Title: Pleurotus ostreatus DNA_mis_repair domain-containing protein (PLEOSDRAFT_53109)

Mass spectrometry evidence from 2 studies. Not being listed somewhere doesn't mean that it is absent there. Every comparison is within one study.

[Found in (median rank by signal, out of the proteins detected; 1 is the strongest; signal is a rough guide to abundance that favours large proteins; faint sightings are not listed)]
- cultured cells	#800 of 3500 (2 studies, 590 to 1000)

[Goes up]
- xylose only vs glucose only as carbon source — Pleurotus ostreatus mycelium grown in submerged culture — 1.6× (n=2)
- 30% glucose/70% xylose vs glucose only as carbon source — Pleurotus ostreatus mycelium grown in submerged culture — 1.8× (n=2)